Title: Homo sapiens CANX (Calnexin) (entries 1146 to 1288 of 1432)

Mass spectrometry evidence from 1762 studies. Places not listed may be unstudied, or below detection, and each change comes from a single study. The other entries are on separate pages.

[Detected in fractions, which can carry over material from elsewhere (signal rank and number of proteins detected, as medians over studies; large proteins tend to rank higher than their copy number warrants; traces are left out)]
breast adipose tissue, extracellular vesicles: #260 of 2300 (1 study)
breast cancer bone metastatic cells, Dact1 condensates: #180 of 1100 (1 study)
endothelial cell-pericyte junctions, cell-cell junctions: #140 of 630 (1 study)
wound fluid, peptide fraction (<30 kDa filtrate): #160 of 840 (1 study)
HEK293F cells, sucrose cushion pellet: #260 of 2000 (1 study)
aorta, anion exchange late peak: #200 of 1200 (1 study)
bronchial epithelial cells, mucus: #380 of 4000 (1 study)
prefrontal cortex, small extracellular vesicles: #140 of 510 (1 study)
placental mesenchymal stromal cells, extracellular vesicles: #180 of 880 (1 study)
Jurkat cells, nucleus: #260 of 1900 (1 study)
KBM-7 cells, chromatin: #350 of 3200 (1 study)
substantia nigra, synaptosomes: #200 of 1100 (1 study)
KOPN-8 cells, cell surface: #290 of 2100 (1 study)
HT-1197 cells, amyloid fraction: #240 of 1500 (1 study)
JEG-3 cells, extracellular vesicles (Homo sapiens with Zika virus): #260 of 1600 (1 study)
NCI-H358 tumoroids, extracellular matrix extract: #320 of 2500 (1 study)
iPSC-derived cardiac fibroblast matrix, decellularized extracellular matrix: #480 of 5700 (1 study)
BLaER1 cells, chromatin: #450 of 4800 (1 study)
skin, cellular extract: #250 of 1500 (1 study)
liver, RIPA-soluble fraction: #320 of 2200 (1 study)
umbilical vein endothelial cells, mitochondria (Homo sapiens with Acinetobacter baumannii): #340 of 2600 (1 study)
HEK293T cells, mitoribosomes: #170 of 580 (1 study)
neutrophils, neutrophil extracellular traps: #180 of 640 (1 study)
primary NK cells, extracellular vesicles: #290 of 1700 (1 study)
BEAS-2B cells, nucleus: #420 of 3600 (1 study)
pancreatic cancer cells, culture medium: #260 of 1300 (1 study)
stomach, ultrafiltrate below 10 kDa: #300 of 1700 (1 study)
lung fibroblasts, extracellular matrix: #220 of 850 (1 study)
placenta, extracellular matrix: #250 of 1100 (1 study)
MDA-MB-231 cells, cytosol: #500 of 4200 (1 study)
HF-TERT fibroblasts, cell surface (Homo sapiens with human cytomegalovirus): #320 of 1700 (1 study)
Jurkat cells, extracellular vesicles: #520 of 4600 (1 study)
HCT116 cells, cytoplasm: #420 of 3000 (2 studies, 160 to 690)
Huh7 cells, polysomes: #260 of 1100 (1 study)
PANC-1 cells, extracellular vesicles: #420 of 2500 (1 study)
vascular smooth muscle cells, extracellular vesicles: #410 of 2300 (2 studies, 140 to 680)
SUIT-2 cells, culture medium: #370 of 1900 (1 study)
cerebral organoids, extracellular vesicles: #310 of 1300 (1 study)
WI-26 fibroblasts, culture medium: #390 of 2000 (1 study)
HL-60 cells, nucleus: #380 of 1900 (1 study)
BJAB cells, cell surface: #270 of 940 (1 study)
urine, extracellular vesicles: #420 of 2200 (2 studies, 280 to 570)
frontal cortex, high-speed pellet: #300 of 1100 (1 study)
iPSC-derived cardiomyocytes, culture medium: #360 of 1500 (1 study)
NCI-H2081 cells, culture medium: #350 of 1400 (1 study)
16HBE14o- cells, extracellular vesicles: #320 of 1200 (1 study)
nasal epithelial cells, mucus: #590 of 4000 (1 study)
KE-37 cells, centrosomes: #520 of 3000 (1 study)
lung, insoluble fraction: #360 of 1400 (1 study)
HD-MB03 cells, nucleus: #460 of 2200 (1 study)
white matter, extracellular vesicles: #580 of 3500 (1 study)
LNCaP cells, extracellular vesicles: #620 of 3800 (1 study)
frontal cortex, aggregate-depleted supernatant: #420 of 1500 (1 study)
pancreatic cancer cell lines, culture medium: #580 of 2900 (2 studies, 240 to 920)
IMR-90 cells, insoluble fraction: #920 of 7300 (1 study)
PANC-1 cells, culture medium: #490 of 2000 (2 studies, 320 to 660)
Jurkat cells, SMA-resistant membranes: #420 of 1500 (1 study)
H1299 cells, nuclear inclusions: #650 of 3300 (1 study)
MIA PaCa-2 cells, culture medium: #590 of 2600 (1 study)
aorta, whole extract: #520 of 2000 (1 study)
MDA-MB-231 cells, culture medium: #620 of 2800 (2 studies, 500 to 740)
mesenchymal stromal cells, extracellular vesicles: #560 of 2200 (1 study)
HAP1 cells, nucleus: #590 of 2400 (1 study)
HEK293 cells, polysome fractions 9-10: #660 of 2900 (1 study)
foreskin fibroblasts, nucleus: #840 of 4500 (1 study)
MEG-01 cells, secretome: #620 of 2300 (1 study)
SW480 cells, culture medium: #940 of 5100 (1 study)
Man-13 embryonic stem cells, culture medium: #640 of 2300 (1 study)
IMR-90 cells, soluble fraction: #1100 of 7100 (1 study)
angular gyrus, sarkosyl-insoluble fraction: #1200 of 7500 (1 study)
MDA-MB-468 cells, culture medium: #670 of 2400 (1 study)
colorectal cancer cell lines, culture medium: #950 of 4100 (1 study)
cancer-associated fibroblasts, culture medium: #960 of 4100 (1 study)
HEK293F cells, nucleus: #1100 of 5100 (1 study)
U2OS cells, nucleus: #860 of 3100 (1 study)
pancreatic ductal adenocarcinoma cells, secretome: #920 of 3100 (1 study)
colorectal cancer organoids, culture medium: #1000 of 3700 (1 study)
lung cancer cell lines, culture medium: #1100 of 4100 (1 study)
HEK293 cells, chromatin: #1100 of 4500 (1 study)
Huh7 cells, nucleus: #1200 of 4200 (1 study)

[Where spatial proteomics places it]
endoplasmic reticulum: Flp-In 293 cells, MRC-5 cells, fibroblasts, HFFF2 cells, U2OS cells, liver, HEK293 cells, SGBS adipocytes, THP-1 cells, CFBE41o- cells, A549 cells

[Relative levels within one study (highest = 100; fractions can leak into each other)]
BT-549 cells 100, SK-BR-3 cells 91, HCC1937 cells 88, HCC1569 cells 80, down to HCC1187 cells 56
MDA-MB-157 cells 100, HCC1143 cells 94, SUM149PT cells 76, MCF7 cells 75, down to HCC1419 cells 55
hepatocytes 100, Kupffer cells 84, hepatic stellate cells 52, liver sinusoidal endothelial cells 30
foreskin fibroblasts 100, embryoid bodies 51, induced pluripotent stem cells 49
RKO cells 100, HT-29 cells 59, induced pluripotent stem cells 48
Caki-2 cells 100, Caki-1 cells 79, ECRF24 cells 74, A-498 cells 58, down to ACHN cells 45
BV-173 cells cell surface 100, SUP-B15 cells cell surface 69, TOM-1 cells cell surface 61, SEM cells cell surface 31, down to KOPN-8 cells cell surface 11
HL-60 cells 100, PLB-985 cells 75, ME-1 cells 57, THP-1 cells 57, down to SET-2 cells 20
SK-MEL-3 cells 100, SH-4 cells 56, SK-MEL-1 cells 53, RPMI-7951 cells 34, down to A375 cells 20
KYSE-270 cells 100, TT cells 95, SU.86.86 cells 91, COR-L24 cells 23
PL45 cells 100, Hs 766T cells 98, AsPC-1 cells 65, MIA PaCa-2 cells 36
MKN cells 100, HFE cells 48, NUGC cells 46
fractions of trophectoderm stem cells: nanovesicles 100, whole 51, extracellular vesicles 47
PLC/PRF/5 cells 100, SNU-182 cells 77, Huh7 cells 75, SNU-387 cells 74, down to Hep3B cells 33
MCF7 cells 100, A431 cells 98, SK-MEL-2 cells 97, K562 cells 88, down to Jurkat cells 21
SW1990 cells 100, PANC-1 cells 49, HPAC cells 46, AsPC-1 cells 38, down to Panc 10.05 cells 35
PLC/PRF/5 cells 100, SNU-182 cells 77, Huh7 cells 76, SNU-387 cells 74, down to Hep3B cells 33
NCI-H1437 cells culture medium 100, NCI-H1975 cells culture medium 41, NCI-H23 cells culture medium 28
GIN28 cells 100, astrocytes 81, GIN8 cells 54, GIN31 cells 35
PANC-1 cells 100, PANC-1 and stellate cell co-culture 64, pancreatic stellate cells 42
OVSAHO cells 100, CaOV3 cells 69, KURAMOCHI cells 50, JHOC-5 cells 48, down to ES-2 cells 26
bone marrow reticulocytes 100, red blood cells 36, reticulocytes 23
NOMO-1 cells 100, K562 cells 74, MOLM-16 cells 40
fractions of HEK293T cells: REEP5-positive ER membrane vesicles 100, microsomes 10, whole 3
fractions of HEK293T cells: SEC61b-positive ER membrane vesicles 100, microsomes 13, whole 5
fractions of aorta: anion exchange early peak 100, anion exchange late peak 56, whole extract 14
fractions of aorta: anion exchange late peak 100, whole extract 24, heparin cation exchange peak 14
fractions of MDA-MB-231 cells: large extracellular vesicles 100, motile vesicles 89, blebbisomes 63, small extracellular vesicles 3

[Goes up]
osteogenic induction for 14 days vs growth medium (day 0), mock control cells, in human ASC/TERT1 adipose-derived mesenchymal stem cells carrying an empty vector: 2.3-fold (n=3)
HIV-1 and SARS-CoV-2 co-infection vs mock, in primary human brain astrocytes cultured from healthy cortical tissue: 1.3-fold (n=3)
EBV infection (4 days) vs uninfected, in primary B cells isolated from human peripheral blood and cultured: 1.3-fold (n=3)
EBV infection (7 days) vs uninfected, in primary B cells isolated from human peripheral blood and cultured: 1.5-fold (n=3)
EBV infection (14 days) vs uninfected, in primary B cells isolated from human peripheral blood and cultured: 1.9-fold (n=3)
EBV infection (28 days) vs uninfected, in primary B cells isolated from human peripheral blood and cultured: 2.1-fold (n=3)
24 h after induction vs uninduced, both DMSO vehicle, in chromatin fraction of human BLaER1 cells: 1.6-fold (n=3)
ARDS vs healthy control, in sorted CD14++CD16- classical blood monocytes of adults: 2.1-fold (n=4)
adipogenic differentiation (14 days) vs undifferentiated, in human bone marrow-derived mesenchymal stromal cells expanded in culture: 1.6-fold (n=5)
bone marrow (immature) reticulocytes vs circulating reticulocytes, in human bone marrow reticulocytes vs human circulating reticulocytes isolated from peripheral blood: 4.2-fold (n=4)
50 µM morphine (24 h) vs untreated, in extracellular vesicles released by primary human brain microvascular endothelial cells grown in culture: 1.7-fold (n=3)
96 h after BCR stimulation vs before stimulation, in primary chronic lymphocytic leukemia B cells from peripheral blood of patients, cultured ex vivo: 1.9-fold (n=6)
1% O2 vs 20% O2 for 7 days, in primary human coronary artery endothelial cells cultured for 7 days: 1.6-fold (n=5)
cortical organoids (IDMA medium) vs undifferentiated iPSCs, in 10-week cortical organoids differentiated from human induced pluripotent stem cells vs human induced pluripotent stem cells (UCLiOO017-A-1 line): 3.4-fold (n=3)
cortical organoids (BrainPhys medium) vs undifferentiated iPSCs, in 10-week cortical organoids differentiated from human induced pluripotent stem cells vs human induced pluripotent stem cells (UCLiOO017-A-1 line): 4.7-fold (n=3)
Torin plus ATR inhibitor vs Torin alone, in cultured human cells (FamC set): 1.5-fold (n=4)
Torin plus ATR inhibitor vs Torin alone, in cultured human cells (FamB set): 1.4-fold (n=4)
STM METTL3 inhibitor vs DMSO, in cultured human cells: 1.5-fold (n=4)
120 days of differentiation vs undifferentiated stem cells, in human neocortex-derived neuroepithelial stem cell cultures: 1.6-fold (n=2)
3D bioreactor vs 2D plate culture, supermeres, in conditioned medium of human DiFi colorectal cancer cells: 4.2-fold (n=3)
toxic epidermal necrolysis vs healthy skin, in pan-cytokeratin-positive keratinocytes laser-microdissected from FFPE skin biopsies of people: 1.6-fold (n=5)
Barrett's esophagus vs normal esophagus, in esophageal biopsies from humans: 2.1-fold (n=5)
HSV-1 infection 36 h vs 0 h, in human gingival fibroblasts cultured in vitro: 1.6-fold (n=3)
HSV-1 infection 48 h vs 0 h, in human gingival fibroblasts cultured in vitro: 1.8-fold (n=3)
HSV-1 infection 72 h vs 0 h, in human gingival fibroblasts cultured in vitro: 1.8-fold (n=3)
E326K GCase overexpression vs empty vector, in human Flp-In T-REx HEK293 cells inducibly expressing V5-FLAG-tagged GCase or empty vector: 1.5-fold (n=2)
L444P GCase overexpression vs empty vector, in human Flp-In T-REx HEK293 cells inducibly expressing V5-FLAG-tagged GCase or empty vector: 1.3-fold (n=2)
hypoxia (1% O2, 1 week) vs normoxia (21% O2), in human HEK293 wild-type cells: 1.5-fold (n=3)
calnexin reconstitution vs empty vector in CNX knockout cells, in human HEK293T CNX knockout cells: quantified only in CNX rescued (n=4)
HCMV lacking UL148 vs wild-type HCMV, in cell surface of human HF-TERT fibroblasts infected with HCMV for 72 h: 2-fold (n=2)
HCMV lacking UL148 and UL148D vs wild-type HCMV, in cell surface of human HF-TERT fibroblasts infected with HCMV for 72 h: 2.5-fold (n=2)
RSL3 vs vehicle (DMSO), in human HT-1080 fibrosarcoma cells: 1.4-fold (n=3)
MERS-CoV infection (24 h) vs mock, in human Huh7 hepatoma cells: 1.6-fold (n=3)
poliovirus (3 h) vs mock, in polysomes isolated from human Huh7 cells: 1.6-fold (n=3)